Pleurotus ostreatus PLEOSDRAFT_1078151, PKS_ER domain-containing protein [A0A067NFE1]

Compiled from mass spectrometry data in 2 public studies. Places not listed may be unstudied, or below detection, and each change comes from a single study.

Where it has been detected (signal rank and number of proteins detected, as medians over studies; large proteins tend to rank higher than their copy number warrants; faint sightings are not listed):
cultured cells | #1300 of 3900 (1 study)

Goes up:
Pleurotus ostreatus mycelium grown in submerged culture | xylose only vs glucose only as carbon source | 2.9x (n=2)
Pleurotus ostreatus mycelium grown in submerged culture | 30% glucose/70% xylose vs glucose only as carbon source | 2.1x (n=2)